# XP_020937850.1 (small nuclear ribonucleoprotein-associated protein N isoform X1) in Sus scrofa

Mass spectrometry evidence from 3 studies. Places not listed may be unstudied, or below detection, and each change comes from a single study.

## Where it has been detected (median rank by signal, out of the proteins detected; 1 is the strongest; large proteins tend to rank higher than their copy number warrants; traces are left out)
- muscle satellite cells [no. 700 of 2700 (1 study)]
- skeletal muscle (thigh) [no. 1000 of 1700 (1 study)]
- skeletal muscle [no. 1400 of 2100 (1 study)]

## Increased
- DMD exon 52 deletion vs wild type, younger than 1 week, in skeletal muscle of domestic pigs: 1.6× (n=4)